Title: DAP3, Small ribosomal subunit protein mS29 in Macaca fascicularis

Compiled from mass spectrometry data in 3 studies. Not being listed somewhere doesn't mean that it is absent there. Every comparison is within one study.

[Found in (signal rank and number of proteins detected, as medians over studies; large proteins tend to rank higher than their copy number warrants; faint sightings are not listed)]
- cerebral cortex [#2900 of 5300 (1 study)]
- liver [#3000 of 4300 (1 study)]

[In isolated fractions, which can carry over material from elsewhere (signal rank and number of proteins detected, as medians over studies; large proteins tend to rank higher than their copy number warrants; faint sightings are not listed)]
- cerebral cortex, synaptosomes [#1700 of 7900 (1 study)]